# Mus musculus Atp2b1, Plasma membrane calcium-transporting ATPase 1 (entries 1 to 259 of 518)

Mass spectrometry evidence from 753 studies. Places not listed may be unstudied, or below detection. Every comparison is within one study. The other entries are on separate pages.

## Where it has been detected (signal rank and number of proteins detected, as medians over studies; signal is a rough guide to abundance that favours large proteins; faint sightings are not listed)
cultured hippocampal neurons — #84 of 4400 (1 study)
medial prefrontal cortex — #67 of 2400 (1 study)
dentate gyrus — #95 of 4700 (1 study)
mixed forebrain culture — #84 of 3300 (1 study)
hippocampal slice culture — #66 of 1800 (1 study)
thalamus — #120 of 5200 (2 studies, 85 to 150)
hippocampus — #110 of 4100 (47 studies, middle half 71 to 170)
corpus callosum — #130 of 5100 (2 studies, 120 to 140)
hippocampal neurons — #160 of 8000 (1 study)
caudate putamen — #75 of 1500 (1 study)
cerebral cortex — #140 of 4400 (16 studies, middle half 90 to 190)
prefrontal cortex — #160 of 5600 (4 studies, 100 to 210)
brain — #150 of 4400 (44 studies, middle half 120 to 280)
cortico-hippocampal neurons — #140 of 3800 (1 study)
striatum — #160 of 4700 (11 studies, middle half 84 to 230)
cortex — #130 of 2500 (5 studies, 110 to 280)
olfactory bulb — #160 of 3600 (3 studies, 150 to 490)
neural retina — #250 of 6200 (2 studies, 120 to 370)
cerebral microvessels — #150 of 2300 (1 study)
dorsal root ganglion macrophages — #140 of 1900 (1 study)
frontal cortex — #220 of 4200 (3 studies, 110 to 250)
motor cortex — #150 of 2100 (1 study)
hippocampal CA pyramidal cell layer — #230 of 3800 (1 study)
retina — #220 of 3000 (16 studies, middle half 130 to 260)
Th17 cells — #320 of 6000 (1 study)
forebrain — #280 of 4700 (2 studies, 130 to 430)
MH22a cells — #330 of 6300 (1 study)
medial forebrain bundle — #160 of 1500 (1 study)
primary neurons — #320 of 5000 (2 studies, 190 to 460)
ventral mesencephalon — #180 of 1500 (1 study)
rod photoreceptors — #160 of 1100 (1 study)
nucleus accumbens — #200 of 1700 (4 studies, 46 to 360)
colon epithelium (Mus musculus with Citrobacter rodentium) — #410 of 6300 (1 study)
N9 microglia — #420 of 6300 (1 study)
cortical neurons — #380 of 5100 (8 studies, middle half 310 to 620)
preosteoclasts — #440 of 5600 (1 study)
cone photoreceptors — #210 of 1100 (1 study)
dentate gyrus granule cell layer — #390 of 3700 (1 study)
mesangial cells — #400 of 3500 (1 study)
cerebellum — #400 of 3600 (11 studies, middle half 300 to 520)
brainstem — #490 of 5000 (2 studies, 480 to 500)
NSC-34 cells — #560 of 6300 (1 study)
proximal colon — #550 of 5900 (1 study)
γδT17 cells — #580 of 6100 (1 study)
colon epithelial cells — #510 of 4700 (5 studies, 370 to 1100)
forebrain excitatory neurons — #520 of 4700 (1 study)
macrophages — #570 of 5500 (2 studies, 510 to 640)
glomerular endothelial cells — #500 of 4000 (1 study)
ileum — #490 of 3800 (2 studies, 360 to 620)
cortical thymic epithelial cells — #430 of 2900 (1 study)
pancreatic cancer cells — #680 of 7100 (1 study)
hypothalamus — #500 of 3600 (8 studies, middle half 400 to 780)
cortical astrocytes — #680 of 6500 (1 study)
circle of Willis — #530 of 4000 (1 study)
spinal cord neural stem cells — #620 of 5400 (1 study)
diaphragm — #660 of 6100 (1 study)
thoracic aorta — #560 of 4400 (2 studies, 560 to 570)
hepatoma cells — #790 of 8600 (1 study)
ventral tegmental area — #510 of 3200 (1 study)
IMG microglial cells — #790 of 7700 (2 studies, 530 to 1000)
kidney glomerulus — #850 of 8800 (1 study)
muscle satellite cells — #480 of 2700 (1 study)
C2C12 cells — #740 of 6100 (2 studies, 740 to 750)
glomeruli — #940 of 9700 (1 study)
distal colon — #740 of 6000 (1 study)
alveolar type 2 cells — #600 of 3700 (1 study)
TtT/GF cells — #440 of 2000 (1 study)
spinal cord — #600 of 3300 (6 studies, 460 to 1100)
Purkinje cells — #540 of 2600 (1 study)
glomerulus — #680 of 4100 (4 studies, 470 to 1400)
E0771 cells — #820 of 6000 (1 study)
lung — #770 of 5400 (20 studies, middle half 440 to 1100)
gastric epithelial cells — #700 of 4400 (1 study)
embryonic cerebral cortex — #860 of 6200 (2 studies, 74 to 1600)
small intestine epithelium — #720 of 4200 (2 studies, 620 to 810)
liver-recruited macrophages — #750 of 4600 (1 study)
gonadal white adipocytes — #970 of 7600 (1 study)
Th2 cells — #940 of 7200 (2 studies, 810 to 1100)
intestinal epithelial cells — #950 of 7300 (1 study)
primary myoblasts — #800 of 5000 (2 studies, 390 to 1200)
large intestine — #970 of 7300 (1 study)
astrocytes — #950 of 6800 (2 studies, 680 to 1200)
cultured microglia — #960 of 7000 (1 study)
NIH-3T3 cells — #850 of 5300 (6 studies, 520 to 2000)
cardiomyocytes — #890 of 5800 (2 studies)
ML-1 cells — #990 of 7000 (1 study)
pancreatic islets — #900 of 5700 (6 studies, 550 to 1200)
BV-2 cells — #920 of 6000 (5 studies, 650 to 1400)
LLC cells — #890 of 5500 (1 study)
kidney tubules — #940 of 6100 (2 studies, 890 to 990)
bone marrow-derived macrophages — #800 of 4300 (12 studies, middle half 520 to 1200)
peritoneal exudate cells — #860 of 4700 (1 study)
fibroblasts — #1000 of 6400 (2 studies, 660 to 1300)
lung endothelial cells — #380 of 900 (1 study)
podocytes — #930 of 5500 (2 studies, 370 to 1500)
skeletal muscle endothelial cells — #370 of 810 (1 study)
colon (Mus musculus with Citrobacter rodentium) — #900 of 4700 (1 study)
J774A.1 cells (Mus musculus with Mycobacterium smegmatis) — #260 of 390 (1 study)
spinal cord stem cell cultures — #920 of 4900 (1 study)
Y1 cells — #770 of 3400 (1 study)
lymph node T cells — #1100 of 7000 (1 study)
bone marrow-derived dendritic cells (Mus musculus with Murine coronavirus) — #710 of 2600 (1 study)
pulmonary artery smooth muscle cells — #670 of 2200 (1 study)
immortalized macrophages — #850 of 3400 (2 studies, 340 to 1400)
spinal cord macrophages — #1300 of 8400 (1 study)
RAW264.7 cells — #1100 of 5300 (3 studies, 980 to 1400)
jejunum — #1100 of 5400 (3 studies, 1000 to 3400)
alveolar macrophages — #960 of 4000 (1 study)
iKras PDAC cells — #1100 of 5100 (1 study)
liver sinusoidal endothelial cells — #1200 of 6500 (1 study)
osteoclasts — #900 of 3400 (1 study)
MIN6 cells — #1200 of 5600 (2 studies, 820 to 1500)
muscle stem cells — #1200 of 5900 (2 studies, 1000 to 1400)
C2C12 myotubes — #960 of 3800 (3 studies, 780 to 1700)
soleus muscle — #1100 of 4600 (4 studies, 800 to 1600)
J774A.1 cells — #880 of 3200 (2 studies, 260 to 1500)
mini-oocytes — #1200 of 6000 (1 study)
sciatic nerve — #1000 of 3900 (2 studies, 740 to 1300)
B16-F10 cells — #1400 of 7400 (1 study)
cecal submucosal edema — #740 of 2100 (1 study)
intestinal crypts — #1000 of 3800 (2 studies, 570 to 1400)
intestinal organoids — #1100 of 4600 (3 studies, 870 to 2000)
cortical cultures — #1100 of 4200 (1 study)
MutuDC cells — #1300 of 6400 (1 study)
LM3 cells — #1300 of 5800 (1 study)
bone marrow inflammatory monocytes — #1400 of 6700 (1 study)
cecum — #1100 of 4200 (1 study)
lung tumor — #1200 of 5000 (2 studies)
T-cell blasts — #1100 of 4100 (1 study)
posterior presomitic mesoderm — #1500 of 7400 (1 study)
lymph node fibroblastic reticular cells — #900 of 2800 (1 study)
intestine — #1500 of 7600 (3 studies, 600 to 2100)
liver endothelial cells — #1100 of 4100 (1 study)
tenocytes — #1400 of 6200 (1 study)
right atrium — #1300 of 5500 (2 studies, 1100 to 1500)
anterior presomitic mesoderm — #1500 of 7500 (1 study)
heart endothelial cells — #500 of 820 (1 study)
left atrium — #1300 of 5300 (2 studies, 1100 to 1500)
Hoxb8-derived macrophages — #1300 of 5100 (2 studies, 1100 to 1500)
colon absorptive progenitor cells — #730 of 1600 (1 study)
kidney — #1300 of 5200 (23 studies, middle half 1000 to 1600)
tendon — #980 of 3000 (2 studies, 600 to 1400)
peritoneal mast cells — #1200 of 4700 (1 study)
bone marrow-derived dendritic cells — #980 of 2900 (2 studies, 630 to 1300)
bone marrow monocytes — #1200 of 4100 (1 study)
colon enterocytes — #720 of 1500 (1 study)
stomach — #1600 of 7700 (3 studies, 1200 to 1700)
heart left ventricle — #1300 of 4600 (4 studies, 970 to 1900)
peritoneal macrophages — #1500 of 6800 (1 study)
hepatocytes — #1500 of 6600 (3 studies, 1100 to 2700)
lung fibroblasts — #1600 of 7100 (1 study)
small intestine — #1400 of 6000 (2 studies, 1300 to 1600)
full-grown oocytes — #1200 of 3800 (2 studies, 1100 to 1200)
aorta — #1200 of 4400 (3 studies, 1100 to 2300)
cortical cultures (Mus musculus with Human alphaherpesvirus 1) — #1200 of 4100 (1 study)
cytotoxic T cells — #1500 of 6600 (5 studies, 1200 to 1700)
Neuro-2a cells — #1100 of 3500 (3 studies, 840 to 1100)
somites — #1600 of 7500 (1 study)
B16 cells — #1400 of 5600 (1 study)
splenic red pulp macrophages — #1500 of 6400 (1 study)
KPK cells — #1200 of 3700 (1 study)
back skin dermis — #840 of 1900 (1 study)
cardiac outflow tract — #1500 of 6200 (1 study)
muscle — #1200 of 3500 (1 study)
extensor digitorum longus muscle — #1100 of 3400 (2 studies, 720 to 1600)
pericytes — #1400 of 5000 (1 study)
microglia — #1500 of 5600 (10 studies, middle half 1000 to 1800)
spermatocytes — #1600 of 7000 (1 study)
subcutaneous white adipose tissue — #1500 of 5900 (2 studies, 1400 to 1600)
NCU10K cells — #1200 of 3600 (1 study)
pancreatic epithelial cells — #1500 of 5400 (1 study)
superior mesenteric artery — #990 of 2400 (1 study)
ear dermis — #900 of 2000 (1 study)
spermatogonia — #1600 of 5900 (2 studies, 1300 to 1900)
colon crypt stem cells — #820 of 1600 (1 study)
head — #1600 of 5800 (1 study)
embryonic fibroblasts — #1400 of 4800 (24 studies, middle half 1100 to 1700)
submandibular gland — #1300 of 3900 (1 study)
colon secretory progenitor cells — #700 of 1100 (1 study)
inhibitory forebrain neurons — #1300 of 3800 (1 study)
gonadal adipose tissue — #1700 of 6400 (1 study)
KP-1 cells — #1300 of 3600 (1 study)
hippocampal graft (Homo sapiens with Mus musculus) — #1900 of 7600 (1 study)
CLU177 cells — #1400 of 4100 (1 study)
intestinal smooth muscle — #670 of 960 (1 study)
sperm — #1400 of 4200 (3 studies, 1300 to 3000)
mIMCD-3 cells — #1600 of 5100 (2 studies, 1200 to 1900)
bEnd.3 cells — #1600 of 5300 (2 studies, 1500 to 1700)
ovary — #1800 of 6900 (2 studies, 1700 to 2000)
right ventricle — #1600 of 4900 (3 studies, 1200 to 1800)
colon — #1400 of 3900 (9 studies, middle half 1100 to 1500)
pluripotent stem cells — #1900 of 7000 (1 study)
brain endothelial cells — #1400 of 3700 (6 studies, 540 to 1500)
skin fibroblasts — #1600 of 5400 (1 study)
natural killer cells — #1500 of 4600 (2 studies)
pancreas — #1900 of 7000 (3 studies, 1000 to 2300)
left ventricle — #1600 of 4800 (5 studies, 980 to 2400)
3T3-L1 adipocytes — #1200 of 3000 (1 study)
aortic arch — #1000 of 1900 (2 studies)
spleen — #1900 of 7000 (10 studies, middle half 1500 to 2300)
MPC3 cells — #1200 of 2500 (1 study)
tibialis anterior muscle — #1300 of 3000 (1 study)
flexor digitorum brevis muscle — #950 of 1700 (1 study)
RIL-175 cells — #1000 of 1900 (1 study)
kidney cortex — #980 of 1800 (1 study)
calvarial osteoblasts — #1600 of 4800 (1 study)
nucleus pulposus — #1500 of 4300 (1 study)
sublingual gland — #1500 of 3900 (1 study)
visceral adipose tissue — #1900 of 6300 (2 studies, 1500 to 2200)
quadriceps muscle — #1300 of 3100 (3 studies, 1100 to 1700)
Pfa1 cells — #1500 of 4100 (1 study)
subcutaneous adipose tissue — #1900 of 6200 (2 studies, 1400 to 2400)
CD4+ T cells — #2000 of 7100 (6 studies, 1200 to 3900)
immortalized bone marrow-derived macrophages — #1600 of 4400 (5 studies, 1300 to 2000)
cortical GFP-negative cells — #1500 of 3900 (2 studies, 1200 to 1900)
late 2-cell embryo — #1800 of 5200 (2 studies, 1700 to 1900)
bone marrow — #2200 of 7600 (2 studies, 1600 to 2800)
bone marrow-derived macrophages (Mus musculus with Mycobacterium avium) — #1100 of 2100 (1 study)
lung tumor-derived cells — #1100 of 1800 (1 study)
skeletal muscle — #1500 of 3500 (14 studies, middle half 1100 to 1900)
gastrocnemius muscle — #1600 of 3800 (4 studies, 1100 to 1600)
midbrain — #1900 of 5100 (1 study)
cardiac endothelial cells — #1200 of 2100 (1 study)
testis — #2100 of 6600 (6 studies, 740 to 3300)
adipose tissue — #2100 of 6500 (1 study)
oocytes — #1600 of 3600 (4 studies, 1300 to 2000)
heart — #1700 of 4200 (23 studies, middle half 1400 to 2200)
heart infarct border zone — #1400 of 2900 (1 study)
skin — #1400 of 2600 (4 studies, 1100 to 2000)
blastocyst — #1800 of 4400 (3 studies, 1400 to 2800)
late 1-cell embryo — #1900 of 5200 (2 studies, 1900 to 2000)
CD8+ T cells — #2200 of 6800 (10 studies, middle half 1700 to 3500)
abscess interface (Mus musculus with Staphylococcus aureus) — #1300 of 2200 (1 study)
embryo — #2000 of 5400 (2 studies, 1600 to 2400)
lung adenocarcinoma cells — #2000 of 5500 (1 study)
neural stem cells — #1700 of 4000 (3 studies, 940 to 2900)
induced regulatory T cells — #1700 of 3800 (1 study)
activated CD4+ T cells — #1900 of 4600 (2 studies, 1600 to 2100)
MII oocytes — #2000 of 5200 (2 studies, 1900 to 2100)
GT1-7 cells — #1700 of 3700 (1 study)
blood progenitor cells — #2500 of 8300 (1 study)
embryo head — #2400 of 7400 (1 study)
lung neutrophils — #1800 of 4000 (2 studies, 1700 to 1800)
triceps brachii muscle — #1300 of 2000 (1 study)
gastruloids — #2000 of 5000 (1 study)
muscle-tendon junction — #1700 of 3400 (1 study)
AML12 cells — #1800 of 4100 (3 studies, 1800 to 2700)
reticulocytes — #1300 of 2000 (1 study)
Pfa1 embryonic fibroblasts — #1500 of 2800 (1 study)
EpH4 cells — #1200 of 1800 (1 study)
epididymal white adipose tissue — #2100 of 4800 (3 studies, 1200 to 2300)
thymus — #2700 of 7800 (3 studies, 2100 to 2900)
calvaria — #2000 of 4600 (1 study)
AML cells — #2300 of 5600 (1 study)
MEF cells — #2200 of 5100 (1 study)
synovial fluid cells — #1700 of 3100 (1 study)
Hoxb8 progenitor cells — #2200 of 4800 (1 study)
activated splenocytes — #2200 of 5000 (1 study)
kidney (Mus musculus with Mouse kidney parvovirus) — #1400 of 2100 (1 study)